# Histone H2A (H2AX) in Canis lupus

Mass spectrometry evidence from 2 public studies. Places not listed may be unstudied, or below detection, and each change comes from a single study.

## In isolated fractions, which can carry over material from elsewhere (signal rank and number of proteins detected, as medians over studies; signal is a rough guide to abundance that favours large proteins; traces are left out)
• distal colon, mucus; #39 of 3600 (1 study)
• duodenum, mucus; #51 of 3300 (1 study)
• proximal colon, mucus; #61 of 3200 (1 study)
• ileum, mucus; #66 of 3100 (1 study)
• cecum, mucus; #63 of 2700 (1 study)
• jejunum, mucus; #89 of 3500 (1 study)
• MDCK cells, extracellular vesicles; #81 of 780 (1 study)